Title: Protein content of human OVCAR3 ovarian cancer cells treated with DMSO vehicle (1 to 431 of 7343)

OVCAR3 is a widely used human high-grade serous ovarian carcinoma cell line. These cells received only the DMSO vehicle for 24 hours, serving as controls in a study of the cytotoxic fungal metabolite wheldone. Proteins were extracted from whole cell pellets by sonication in PBS and measured by label-free data-independent acquisition.

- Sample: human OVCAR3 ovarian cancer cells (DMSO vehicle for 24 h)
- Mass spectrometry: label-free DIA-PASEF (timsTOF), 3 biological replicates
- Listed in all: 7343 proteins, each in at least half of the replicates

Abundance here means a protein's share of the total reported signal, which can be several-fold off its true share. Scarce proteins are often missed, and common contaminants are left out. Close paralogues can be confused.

Rank	Gene name	Protein	Share (ppm)
1	H4C1	Histone H4	16000
2	HSPE1	10 kDa heat shock protein, mitochondrial	9900
3	ACTG1	Actin, cytoplasmic 2	8200
4	ANXA2	Annexin A2	7200
5	SLC25A5	ADP/ATP translocase 2	6800
6	H2BC4	Histone H2B type 1-C/E/F/G/I	5200
7	TUBA1C	Tubulin alpha-1C chain	5100
8	HNRNPU	Heterogeneous nuclear ribonucleoprotein U	5000
9	HNRNPA3	Heterogeneous nuclear ribonucleoprotein A3	4700
10	HNRNPA1	Heterogeneous nuclear ribonucleoprotein A1	4400
11	KRT8	Keratin, type II cytoskeletal 8	4000
12	HNRNPC	Heterogeneous nuclear ribonucleoproteins C1/C2	3700
13	P4HB	Protein disulfide-isomerase	3600
14	H2AC21	Histone H2A type 2-B	3600
15	H1-4	Histone H1.4	3600
16	PRDX3	Thioredoxin-dependent peroxide reductase, mitochondrial	3500
17	LMNA	Prelamin-A/C	3500
18	MDH2	Malate dehydrogenase, mitochondrial	3400
19	S100A10	Protein S100-A10	3200
20	HSP90AA1	Heat shock protein HSP 90-alpha	3100
21	PPIB	Peptidyl-prolyl cis-trans isomerase B	3100
22	PKM	Pyruvate kinase PKM	3000
23	ATP5F1B	ATP synthase F(1) complex subunit beta, mitochondrial	3000
24	RPS27A	Ubiquitin-ribosomal protein eS31 fusion protein	2900
25	HNRNPA2B1	Heterogeneous nuclear ribonucleoproteins A2/B1	2900
26	HNRNPD	Heterogeneous nuclear ribonucleoprotein D0	2900
27	HSPD1	60 kDa heat shock protein, mitochondrial	2800
28	KRT18	Keratin, type I cytoskeletal 18	2800
29	HSPA8	Heat shock cognate 71 kDa protein	2800
30	HSPA5	Endoplasmic reticulum chaperone BiP	2800
31	ATP5F1A	ATP synthase F(1) complex subunit alpha, mitochondrial	2700
32	H2BC20P/H2BC19P	Putative histone H2B type 2-C	2700
33	LRRC59	Leucine-rich repeat-containing protein 59	2700
34	RPN1	Dolichyl-diphosphooligosaccharide--protein glycosyltransferase subunit 1	2700
35	FBL	rRNA 2'-O-methyltransferase fibrillarin	2500
36	HNRNPH1	Heterogeneous nuclear ribonucleoprotein H	2500
37	HSP90B1	Endoplasmin	2400
38	TUBB	Tubulin beta chain	2400
39	H2AC20/H2AC18	Histone H2A type 2-C	2400
40	HNRNPK	Heterogeneous nuclear ribonucleoprotein K	2300
41	H2AZ1/H2AZ2	Histone H2A.Z	2300
42	ACTN4	Alpha-actinin-4	2300
43	PTBP1	Polypyrimidine tract-binding protein 1	2300
44	EEF1A1	Elongation factor 1-alpha 1	2300
45	HNRNPL	Heterogeneous nuclear ribonucleoprotein L	2300
46	RPS12	Small ribosomal subunit protein eS12	2200
47	VAPA	Vesicle-associated membrane protein-associated protein A	2200
48	KRT19	Keratin, type I cytoskeletal 19	2200
49	TUFM	Elongation factor Tu, mitochondrial	2200
50	SERPINH1	Serpin H1	2200
51	RPL8	Large ribosomal subunit protein uL2	2200
52	SFPQ	Splicing factor, proline- and glutamine-rich	2200
53	CANX	Calnexin	2200
54	SHMT2	Serine hydroxymethyltransferase, mitochondrial	2100
55	PDIA3	Protein disulfide-isomerase A3	2100
56	SSR4	Translocon-associated protein subunit delta	2000
57	NCOR2	Nuclear receptor corepressor 2	2000
58	PRDX1	Peroxiredoxin-1	1900
59	SRSF3	Serine/arginine-rich splicing factor 3	1900
60	KHDRBS1	KH domain-containing, RNA-binding, signal transduction-associated protein 1	1900
61	RPS7	Small ribosomal subunit protein eS7	1900
62	DHX9	ATP-dependent RNA helicase A	1900
63	SLC3A2	Amino acid transporter heavy chain SLC3A2	1900
64	RPL4	Large ribosomal subunit protein uL4	1900
65	ALDOA	Fructose-bisphosphate aldolase A	1900
66	NPM1	Nucleophosmin	1800
67	PHB2	Prohibitin-2	1800
68	UQCRC1	Cytochrome b-c1 complex subunit 1, mitochondrial	1800
69	HSPA1A/HSPA1B	Heat shock 70 kDa protein 1A	1800
70	DDX39B	Spliceosome RNA helicase DDX39B	1800
71	ATRIP	ATR-interacting protein	1800
72	AHNAK	Neuroblast differentiation-associated protein AHNAK	1700
73	PPIA	Peptidyl-prolyl cis-trans isomerase A	1700
74	RPS9	Small ribosomal subunit protein uS4	1700
75	PDIA4	Protein disulfide-isomerase A4	1700
76	ITGB1	Integrin beta-1	1700
77	RPS5	Small ribosomal subunit protein uS7	1700
78	CLTC	Clathrin heavy chain 1	1700
79	SRSF7	Serine/arginine-rich splicing factor 7	1700
80	RPS18	Small ribosomal subunit protein uS13	1600
81	VDAC1	Non-selective voltage-gated ion channel VDAC1	1600
82	CALR	Calreticulin	1600
83	VDAC3	Non-selective voltage-gated ion channel VDAC3	1600
84	RPL15	Large ribosomal subunit protein eL15	1500
85	ATP5F1C	ATP synthase F(1) complex subunit gamma, mitochondrial	1500
86	UQCRC2	Cytochrome b-c1 complex subunit 2, mitochondrial	1500
87	HNRNPH3	Heterogeneous nuclear ribonucleoprotein H3	1500
88	RPS8	Small ribosomal subunit protein eS8	1500
89	RPL23	Large ribosomal subunit protein uL14	1500
90	H3C15	Histone H3.2	1500
91	DDX5	Probable ATP-dependent RNA helicase DDX5	1500
92	RPS15A	Small ribosomal subunit protein uS8	1500
93	HSPA9	Stress-70 protein, mitochondrial	1400
94	RPL30	Large ribosomal subunit protein eL30	1400
95	ENO1	Alpha-enolase	1400
96	NONO	Non-POU domain-containing octamer-binding protein	1400
97	MRTO4	mRNA turnover protein 4 homolog	1400
98	RPL27	Large ribosomal subunit protein eL27	1400
99	FH	Fumarate hydratase, mitochondrial	1400
100	MIF	Macrophage migration inhibitory factor	1400
101	SLC25A3	Solute carrier family 25 member 3	1400
102	NCL	Nucleolin	1400
103	HSPA2	Heat shock-related 70 kDa protein 2	1400
104	PSIP1	PC4 and SFRS1-interacting protein	1400
105	SRSF1	Serine/arginine-rich splicing factor 1	1400
106	GAPDH	Glyceraldehyde-3-phosphate dehydrogenase	1400
107	MACROH2A1	Core histone macro-H2A.1	1400
108	RAB11B	Ras-related protein Rab-11B	1300
109	RPS13	Small ribosomal subunit protein uS15	1300
110	VDAC2	Non-selective voltage-gated ion channel VDAC2	1300
111	RPL7A	Large ribosomal subunit protein eL8	1300
112	RPL12	Large ribosomal subunit protein uL11	1300
113	RPL14	Large ribosomal subunit protein eL14	1300
114	ATP5MF	ATP synthase F(0) complex subunit f, mitochondrial	1300
115	ACTA1	Actin, alpha skeletal muscle	1300
116	KRT7	Keratin, type II cytoskeletal 7	1300
117	RAB1B	Ras-related protein Rab-1B	1300
118	H3-7	Histone H3-7	1300
119	SNRPG	Small nuclear ribonucleoprotein G	1300
120	CFL1	Cofilin-1	1300
121	PRDX5	Peroxiredoxin-5, mitochondrial	1300
122	LMNB1	Lamin-B1	1300
123	BCAP31	B-cell receptor-associated protein 31	1300
124	FLNA	Filamin-A	1300
125	HNRNPAB	Heterogeneous nuclear ribonucleoprotein A/B	1200
126	PGK1	Phosphoglycerate kinase 1	1200
127	RTN4	Reticulon-4	1200
128	FUBP1	Far upstream element-binding protein 1	1200
129	MYH9	Myosin-9	1200
130	RPL18A	Large ribosomal subunit protein eL20	1200
131	CYB5B	Cytochrome b5 type B	1200
132	COX5B	Cytochrome c oxidase subunit 5B, mitochondrial	1200
133	GANAB	Neutral alpha-glucosidase AB	1200
134	ALYREF	THO complex subunit 4	1200
135	RAB7A	Ras-related protein Rab-7a	1200
136	HSD17B4	Peroxisomal multifunctional enzyme type 2	1200
137	PGRMC1	Membrane-associated progesterone receptor component 1	1200
138	RPL32	Large ribosomal subunit protein eL32	1200
139	MSN	Moesin	1200
140	TIMM50	Mitochondrial import inner membrane translocase subunit TIM50	1200
141	XRCC6	X-ray repair cross-complementing protein 6	1200
142	PARP1	Poly [ADP-ribose] polymerase 1	1200
143	HNRNPDL	Heterogeneous nuclear ribonucleoprotein D-like	1100
144	PDIA6	Protein disulfide-isomerase A6	1100
145	DDOST	Dolichyl-diphosphooligosaccharide--protein glycosyltransferase 48 kDa subunit	1100
146	TUBA4A	Tubulin alpha-4A chain	1100
147	OAT	Ornithine aminotransferase, mitochondrial	1100
148	SYNCRIP	Heterogeneous nuclear ribonucleoprotein Q	1100
149	TMED9	Transmembrane emp24 domain-containing protein 9	1100
150	TPM4	Tropomyosin alpha-4 chain	1100
151	ECI1	Enoyl-CoA delta isomerase 1, mitochondrial	1100
152	SNRPB	Small nuclear ribonucleoprotein-associated proteins B and B'	1100
153	PABPC1	Polyadenylate-binding protein 1	1100
154	HSP90AB1	Heat shock protein HSP 90-beta	1100
155	GAR1	H/ACA ribonucleoprotein complex subunit 1	1000
156	DDX21	Nucleolar RNA helicase 2	1000
157	ABCD3	ATP-binding cassette sub-family D member 3	1000
158	NIN	Ninein	1000
159	SLC34A2	Sodium-dependent phosphate transport protein 2B	1000
160	SLC7A5	Large neutral amino acids transporter small subunit 1	1000
161	PLD3	5'-3' exonuclease PLD3	1000
162	RBMX	RNA-binding motif protein, X chromosome	1000
163	RPS10	Small ribosomal subunit protein eS10	1000
164	PPP1CA	Serine/threonine-protein phosphatase PP1-alpha catalytic subunit	1000
165	HSD17B12	Very-long-chain 3-oxoacyl-CoA reductase	1000
166	RPL6	Large ribosomal subunit protein eL6	1000
167	PRPF19	Pre-mRNA-processing factor 19	990
168	RER1	Protein RER1	990
169	LDHB	L-lactate dehydrogenase B chain	990
170	HNRNPA0	Heterogeneous nuclear ribonucleoprotein A0	980
171	COX4I1	Cytochrome c oxidase subunit 4 isoform 1, mitochondrial	970
172	PHB1	Prohibitin 1	960
173	RAN	GTP-binding nuclear protein Ran	950
174	RPL7	Large ribosomal subunit protein uL30	950
175	RPS11	Small ribosomal subunit protein uS17	950
176	MATR3	Matrin-3	940
177	RPL17	Large ribosomal subunit protein uL22	940
178	RPL38	Large ribosomal subunit protein eL38	940
179	MAGOHB	Protein mago nashi homolog 2	930
180	ILF3	Interleukin enhancer-binding factor 3	930
181	SF3B1	Splicing factor 3B subunit 1	920
182	HADHB	Trifunctional enzyme subunit beta, mitochondrial	910
183	YWHAZ	14-3-3 protein zeta/delta	910
184	GLUD1	Glutamate dehydrogenase 1, mitochondrial	910
185	NIPSNAP1	Protein NipSnap homolog 1	900
186	DLD	Dihydrolipoyl dehydrogenase, mitochondrial	900
187	SPCS2	Signal peptidase complex subunit 2	890
188	RPS20	Small ribosomal subunit protein uS10	880
189	HNRNPM	Heterogeneous nuclear ribonucleoprotein M	870
190	EEF1G	Elongation factor 1-gamma	870
191	RPL21	Large ribosomal subunit protein eL21	870
192	PRKCSH	Glucosidase 2 subunit beta	860
193	NME1	Nucleoside diphosphate kinase A	860
194	BLTP3A	Bridge-like lipid transfer protein family member 3A	850
195	RSL1D1	Ribosomal L1 domain-containing protein 1	840
196	TPI1	Triosephosphate isomerase	840
197	RCN1	Reticulocalbin-1	840
198	RPN2	Dolichyl-diphosphooligosaccharide--protein glycosyltransferase subunit 2	840
199	GNB2	Guanine nucleotide-binding protein G(I)/G(S)/G(T) subunit beta-2	840
200	SOD2	Superoxide dismutase [Mn], mitochondrial	840
201	SCP2	Sterol carrier protein 2	840
202	EIF2S3	Eukaryotic translation initiation factor 2 subunit 3	840
203	MACROH2A2	Core histone macro-H2A.2	830
204	LRPPRC	Leucine-rich PPR motif-containing protein, mitochondrial	820
205	EIF4A3	Eukaryotic initiation factor 4A-III	820
206	DDX18	ATP-dependent RNA helicase DDX18	820
207	MOGS	Mannosyl-oligosaccharide glucosidase	820
208	SLC25A6	ADP/ATP translocase 3	800
209	RPS3A	Small ribosomal subunit protein eS1	800
210	PRKDC	DNA-dependent protein kinase catalytic subunit	800
211	CYB5R3	NADH-cytochrome b5 reductase 3	800
212	GATD3	Glutamine amidotransferase-like class 1 domain-containing protein 3, mitochondrial	800
213	LMAN2	Vesicular integral-membrane protein VIP36	800
214	EIF6	Eukaryotic translation initiation factor 6	790
215	NUMA1	Nuclear mitotic apparatus protein 1	790
216	RPL10A	Large ribosomal subunit protein uL1	790
217	RACK1	Small ribosomal subunit protein RACK1	790
218	C1QBP	Complement component 1 Q subcomponent-binding protein, mitochondrial	790
219	FAM162A	Protein FAM162A	790
220	ITGB5	Integrin beta-5	780
221	SMARCA5	SWI/SNF-related matrix-associated actin-dependent regulator of chromatin subfamily A member 5	780
222	CYCS	Cytochrome c	780
223	HNRNPUL2	Heterogeneous nuclear ribonucleoprotein U-like protein 2	780
224	TMED10	Transmembrane emp24 domain-containing protein 10	760
225	CBX1	Chromobox protein homolog 1	760
226	TPM2	Tropomyosin beta chain	760
227	KHSRP	Far upstream element-binding protein 2	760
228	RPLP2	Large ribosomal subunit protein P2	750
229	RPL27A	Large ribosomal subunit protein uL15	750
230	HADHA	Trifunctional enzyme subunit alpha, mitochondrial	750
231	SRSF6	Serine/arginine-rich splicing factor 6	750
232	ALG8	Dolichyl pyrophosphate Glc1Man9GlcNAc2 alpha-1,3-glucosyltransferase	750
233	RAB2A	Ras-related protein Rab-2A	750
234	RPL13A	Large ribosomal subunit protein uL13	740
235	PLBD1	Phospholipase B-like 1	730
236	HSP90AA4P	Putative heat shock protein HSP 90-alpha A4	730
237	MTCH2	Mitochondrial carrier homolog 2	730
238	DBN1	Drebrin	730
239	TRA2B	Transformer-2 protein homolog beta	730
240	BANF1	Barrier-to-autointegration factor	730
241	ATR	Serine/threonine-protein kinase ATR	720
242	LMAN1	Protein ERGIC-53	720
243	SRSF4	Serine/arginine-rich splicing factor 4	710
244	HSPB1	Heat shock protein beta-1	710
245	FUS	RNA-binding protein FUS	700
246	RPS4X	Small ribosomal subunit protein eS4, X isoform	700
247	LAMA5	Laminin subunit alpha-5	700
248	STIP1	Stress-induced-phosphoprotein 1	700
249	COL1A2	Collagen alpha-2(I) chain	700
250	TFRC	Transferrin receptor protein 1	700
251	U2SURP	U2 snRNP-associated SURP motif-containing protein	690
252	VCP	Transitional endoplasmic reticulum ATPase	690
253	RPL9	Large ribosomal subunit protein uL6	690
254	RAB6A	Ras-related protein Rab-6A	690
255	YWHAE	14-3-3 protein epsilon	690
256	RPL3	Large ribosomal subunit protein uL3	680
257	SNRNP70	U1 small nuclear ribonucleoprotein 70 kDa	680
258	BCLAF1	Bcl-2-associated transcription factor 1	670
259	GPI	Glucose-6-phosphate isomerase	670
260	GALNT3	Polypeptide N-acetylgalactosaminyltransferase 3	670
261	YWHAQ	14-3-3 protein theta	670
262	ATP1A1	Sodium/potassium-transporting ATPase subunit alpha-1	660
263	DHCR24	Delta(24)-sterol reductase	660
264	KPNA2	Importin subunit alpha-1	650
265	CYC1	Cytochrome c1, heme protein, mitochondrial	650
266	AK3	GTP:AMP phosphotransferase AK3, mitochondrial	640
267	COX6B1	Cytochrome c oxidase subunit 6B1	640
268	KPNB1	Importin subunit beta-1	640
269	RPL10	Large ribosomal subunit protein uL16	640
270	NUDT21	Cleavage and polyadenylation specificity factor subunit 5	640
271	ATP2A2	Sarcoplasmic/endoplasmic reticulum calcium ATPase 2	640
272	ATP5F1E/ATP5F1EP2	ATP synthase F(1) complex subunit epsilon, mitochondrial	640
273	NDUFS3	NADH dehydrogenase [ubiquinone] iron-sulfur protein 3, mitochondrial	640
274	TMPO	Lamina-associated polypeptide 2, isoform alpha	640
275	ALDH18A1	Delta-1-pyrroline-5-carboxylate synthase	640
276	SF3B3	Splicing factor 3B subunit 3	630
277	ALDH3A2	Aldehyde dehydrogenase family 3 member A2	630
278	CAPZA1	F-actin-capping protein subunit alpha-1	630
279	CAPN1	Calpain-1 catalytic subunit	630
280	ELAVL1	ELAV-like protein 1	630
281	H2AC4/H2AC25/H2AC6	Histone H2A type 1-B/E	620
282	TOP2A	DNA topoisomerase 2-alpha	620
283	RPS16	Small ribosomal subunit protein uS9	620
284	MLEC	Malectin	620
285	RPL35	Large ribosomal subunit protein uL29	620
286	CAT	Catalase	620
287	STT3B	Dolichyl-diphosphooligosaccharide--protein glycosyltransferase subunit STT3B	620
288	COPB2	Coatomer subunit beta'	620
289	SNRPE	Small nuclear ribonucleoprotein E	610
290	SET	Protein SET	610
291	POTEI	POTE ankyrin domain family member I	610
292	SPINT2	Kunitz-type protease inhibitor 2	610
293	RPF2	Ribosome production factor 2 homolog	610
294	MRPS34	Small ribosomal subunit protein mS34	610
295	TAF6L	TAF6-like RNA polymerase II p300/CBP-associated factor-associated factor 65 kDa subunit 6L	610
296	SOAT1	Sterol O-acyltransferase 1	610
297	VAMP8	Vesicle-associated membrane protein 8	610
298	LDHA	L-lactate dehydrogenase A chain	600
299	NSDHL	Sterol-4-alpha-carboxylate 3-dehydrogenase, decarboxylating	600
300	ACTBL2	Beta-actin-like protein 2	600
301	DYNLL1	Dynein light chain 1, cytoplasmic	600
302	EPHX1	Epoxide hydrolase 1	600
303	SF3B2	Splicing factor 3B subunit 2	600
304	PRPF8	Pre-mRNA-processing-splicing factor 8	600
305	CTNND1	Catenin delta-1	600
306	PRDX6	Peroxiredoxin-6	600
307	ATAD3A	ATPase family AAA domain-containing protein 3A	600
308	TECR	Very-long-chain enoyl-CoA reductase	590
309	TRMT10C	tRNA methyltransferase 10 homolog C	590
310	SRSF9	Serine/arginine-rich splicing factor 9	590
311	CDC42	Cell division control protein 42 homolog	590
312	DDX17	Probable ATP-dependent RNA helicase DDX17	590
313	SEC22B	Vesicle-trafficking protein SEC22b	590
314	PSMA7	Proteasome subunit alpha type-7	590
315	RCC1	Regulator of chromosome condensation	590
316	TKT	Transketolase	590
317	GPD2	Glycerol-3-phosphate dehydrogenase, mitochondrial	590
318	RBBP7	Histone-binding protein RBBP7	580
319	SND1	Staphylococcal nuclease domain-containing protein 1	580
320	ACTN1	Alpha-actinin-1	580
321	COX5A	Cytochrome c oxidase subunit 5A, mitochondrial	580
322	ACADVL	Very long-chain specific acyl-CoA dehydrogenase, mitochondrial	580
323	RPLP1	Large ribosomal subunit protein P1	580
324	TMEM33	Transmembrane protein 33	580
325	ETFA	Electron transfer flavoprotein subunit alpha, mitochondrial	570
326	YARS2	Tyrosine--tRNA ligase, mitochondrial	570
327	U2AF2	Splicing factor U2AF 65 kDa subunit	570
328	TRIM28	Transcription intermediary factor 1-beta	570
329	SEC11A	Signal peptidase complex catalytic subunit SEC11A	570
330	MRPS18B	Small ribosomal subunit protein mS40	570
331	GSN	Gelsolin	570
332	PMPCA	Mitochondrial-processing peptidase subunit alpha	570
333	ANXA5	Annexin A5	570
334	TFAM	Transcription factor A, mitochondrial	570
335	RPS23	Small ribosomal subunit protein uS12	570
336	HNRNPR	Heterogeneous nuclear ribonucleoprotein R	570
337	ATP5PO	ATP synthase peripheral stalk subunit OSCP, mitochondrial	560
338	SMARCC2	SWI/SNF complex subunit SMARCC2	560
339	THRAP3	Thyroid hormone receptor-associated protein 3	560
340	PTGS1	Prostaglandin G/H synthase 1	560
341	PGD	6-phosphogluconate dehydrogenase, decarboxylating	560
342	RSF1	Remodeling and spacing factor 1	560
343	PDHB	Pyruvate dehydrogenase E1 component subunit beta, mitochondrial	560
344	RPS2	Small ribosomal subunit protein uS5	560
345	SNRNP200	U5 small nuclear ribonucleoprotein 200 kDa helicase	550
346	ACAT1	Acetyl-CoA acetyltransferase, mitochondrial	550
347	CS	Citrate synthase, mitochondrial	550
348	HM13	Signal peptide peptidase	550
349	ANXA1	Annexin A1	550
350	NDUFAB1	Acyl carrier protein, mitochondrial	550
351	MYL6	Myosin light polypeptide 6	550
352	SCD5	Stearoyl-CoA desaturase 5	550
353	APMAP	Adipocyte plasma membrane-associated protein	550
354	SGPL1	Sphingosine-1-phosphate lyase 1	550
355	SF3A1	Splicing factor 3A subunit 1	550
356	DDX3X	ATP-dependent RNA helicase DDX3X	550
357	SFXN1	Sideroflexin-1	540
358	RPL23A	Large ribosomal subunit protein uL23	540
359	ATP5IF1	ATPase inhibitor, mitochondrial	540
360	NDUFS8	NADH dehydrogenase [ubiquinone] iron-sulfur protein 8, mitochondrial	540
361	UQCRQ	Cytochrome b-c1 complex subunit 8	540
362	SNRPD3	Small nuclear ribonucleoprotein Sm D3	540
363	NACA	Nascent polypeptide-associated complex subunit alpha, muscle-specific form	540
364	RTCB	RNA-splicing ligase RtcB homolog	540
365	FASN	Fatty acid synthase	540
366	PSMD6	26S proteasome non-ATPase regulatory subunit 6	540
367	TOMM70	Mitochondrial import receptor subunit TOM70	540
368	ATP5MK	ATP synthase F(0) complex subunit k, mitochondrial	540
369	YBX3	Y-box-binding protein 3	540
370	RAB1A	Ras-related protein Rab-1A	540
371	DNAJA1	DnaJ homolog subfamily A member 1	530
372	HADH	Hydroxyacyl-coenzyme A dehydrogenase, mitochondrial	530
373	PTGES3	Prostaglandin E synthase 3	530
374	RPS3	Small ribosomal subunit protein uS3	530
375	SURF4	Surfeit locus protein 4	530
376	XRCC5	X-ray repair cross-complementing protein 5	530
377	CTNNA1	Catenin alpha-1	530
378	EIF4A1	Eukaryotic initiation factor 4A-I	530
379	NDUFA13	NADH dehydrogenase [ubiquinone] 1 alpha subcomplex subunit 13	530
380	SRSF5	Serine/arginine-rich splicing factor 5	530
381	SLC25A13	Electrogenic aspartate/glutamate antiporter SLC25A13, mitochondrial	530
382	RAP1B	Ras-related protein Rap-1b	530
383	TSPO	Translocator protein	520
384	RPL24	Large ribosomal subunit protein eL24	520
385	DAD1	Dolichyl-diphosphooligosaccharide--protein glycosyltransferase subunit DAD1	520
386	GNB1	Guanine nucleotide-binding protein G(I)/G(S)/G(T) subunit beta-1	520
387	TSPAN6	Tetraspanin-6	520
388	RPS27	Small ribosomal subunit protein eS27	520
389	RPL5	Large ribosomal subunit protein uL18	520
390	HSD17B10	3-hydroxyacyl-CoA dehydrogenase type-2	520
391	SPTLC1	Serine palmitoyltransferase 1	520
392	PDHA1	Pyruvate dehydrogenase E1 component subunit alpha, somatic form, mitochondrial	520
393	AHCYL1	S-adenosylhomocysteine hydrolase-like protein 1	520
394	RPL35A	Large ribosomal subunit protein eL33	520
395	HACD3	Very-long-chain (3R)-3-hydroxyacyl-CoA dehydratase 3	510
396	HDGF	Hepatoma-derived growth factor	510
397	CTSC	Dipeptidyl peptidase 1	510
398	LUC7L2	Putative RNA-binding protein Luc7-like 2	510
399	EEF1D	Elongation factor 1-delta	510
400	MRPL19	Large ribosomal subunit protein bL19m	510
401	RPSA	Small ribosomal subunit protein uS2	510
402	EZR	Ezrin	510
403	RPL29	Large ribosomal subunit protein eL29	510
404	DARS2	Aspartate--tRNA ligase, mitochondrial	510
405	SF3A3	Splicing factor 3A subunit 3	510
406	EEF2	Elongation factor 2	510
407	PLEC	Plectin	500
408	IDH1	Isocitrate dehydrogenase [NADP] cytoplasmic	500
409	MTERF3	Transcription termination factor 3, mitochondrial	500
410	JUP	Junction plakoglobin	500
411	OBSCN	Obscurin	500
412	UNG	Uracil-DNA glycosylase	500
413	LMNB2	Lamin-B2	500
414	PCBP2	Poly(rC)-binding protein 2	500
415	GLO1	Lactoylglutathione lyase	490
416	SERBP1	SERPINE1 mRNA-binding protein 1	490
417	ACTG2	Actin, gamma-enteric smooth muscle	490
418	ACSL3	Fatty acid CoA ligase Acsl3	490
419	ACAD9	Complex I assembly factor ACAD9, mitochondrial	490
420	ATP5PF	ATP synthase peripheral stalk subunit F6, mitochondrial	490
421	NDUFA9	NADH dehydrogenase [ubiquinone] 1 alpha subcomplex subunit 9, mitochondrial	490
422	VAPB	Vesicle-associated membrane protein-associated protein B/C	490
423	RPLP0	Large ribosomal subunit protein uL10	490
424	FUBP3	Far upstream element-binding protein 3	490
425	SLC16A1	Monocarboxylate transporter 1	490
426	HNRNPF	Heterogeneous nuclear ribonucleoprotein F	480
427	RBM39	RNA-binding protein 39	480
428	STT3A	Dolichyl-diphosphooligosaccharide--protein glycosyltransferase subunit STT3A	480
429	EPCAM	Epithelial cell adhesion molecule	480
430	CTSD	Cathepsin D	480
431	EMG1	Ribosomal RNA small subunit methyltransferase NEP1	480

The top of the list is dominated by histones, heterogeneous nuclear ribonucleoproteins, cytoskeletal proteins and mitochondrial chaperones such as HSPE1 and HSPD1. The simple-epithelium keratins KRT8, KRT18 and KRT19 rank high, which fits a carcinoma of epithelial origin.